# RUN domain-containing protein 3B (RUNDC3B), Homo sapiens

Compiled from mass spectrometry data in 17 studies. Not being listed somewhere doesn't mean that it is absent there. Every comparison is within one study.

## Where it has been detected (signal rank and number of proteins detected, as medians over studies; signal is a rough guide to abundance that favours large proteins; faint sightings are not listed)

iPSC-derived dopaminergic neurons; rank 3300 of 8800 (1 study)
iPSC-derived cortical neurons; rank 2600 of 4600 (1 study)
iPSC-derived neurons; rank 3800 of 6900 (3 studies, 2900 to 4600)
prefrontal cortex; rank 4300 of 8500 (1 study)
medulloblastoma; rank 4300 of 8200 (1 study)
medulloblastoma tumor; rank 4400 of 8300 (1 study)
cerebral organoids; rank 5300 of 7800 (1 study)
MAST109 cells; rank 5800 of 8700 (1 study)
iPSC-derived neural cells; rank 5800 of 8300 (1 study)

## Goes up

cortical organoids (BrainPhys medium) vs undifferentiated iPSCs — 10-week cortical organoids differentiated from human induced pluripotent stem cells vs human induced pluripotent stem cells (UCLiOO017-A-1 line) — quantified only in BrainPhys organoid (n=3)
Ngn2-induced neurons (18 days) vs hiPSCs — human hiPSC-derived Ngn2-induced neurons vs human hiPSCs — 16× (n=2)
day 7 of neuronal induction vs undifferentiated iPSCs — human iPSC-derived cells carrying doxycycline-inducible NGN2, cultured feeder-free — quantified only in Day 7 neurons (n=3)
day 14 of neuronal induction vs undifferentiated iPSCs — human iPSC-derived cells carrying doxycycline-inducible NGN2, cultured feeder-free — quantified only in Day 14 neurons (n=3)
day 15 of differentiation vs day 0, wild type — human LUHMES cells differentiated towards neurons in culture — quantified only in WT day 15 (n=3)
retinoic acid then retinoic acid plus TPA in 10% FBS for 6 days vs undifferentiated — human SH-SY5Y neuroblastoma cells — 2.9× (n=3)
retinoic acid then retinoic acid plus TPA in 3% FBS for 6 days vs undifferentiated — human SH-SY5Y neuroblastoma cells — 3.2× (n=3)

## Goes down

adrenocortical tumour vs normal adrenal tissue — adrenal gland tissue from children — 1.6× (n=32)

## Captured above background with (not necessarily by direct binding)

miniTurbo-CSNK1G3 (30 min biotin) vs miniTurbo-V5 alone (60 min biotin) — streptavidin pull-downs from human HEK293T cells — quantified only in CK1γ3 bait (n=3)